Arl4a ADP-ribosylation factor-like protein 4A, Mus musculus [P61213]

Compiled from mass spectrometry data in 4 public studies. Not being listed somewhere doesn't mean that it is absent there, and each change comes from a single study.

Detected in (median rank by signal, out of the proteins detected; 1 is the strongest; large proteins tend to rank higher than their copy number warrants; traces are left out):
- subcutaneous adipose tissue	no. 3600 of 8700 (1 study)
- visceral adipose tissue	no. 4300 of 8700 (1 study)
- adipose tissue	no. 4300 of 6500 (1 study)

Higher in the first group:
- Slc6a6 (TauT) knockout vs wild type [Lin-negative leukemia stem cells sorted from spleens of leukemic mice]: 1.8-fold (n=5)

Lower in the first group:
- cold (5 °C) vs thermoneutral (30 °C), 3 weeks [subcutaneous white adipose tissue of male C57BL/6J mice]: 1.7-fold (n=5)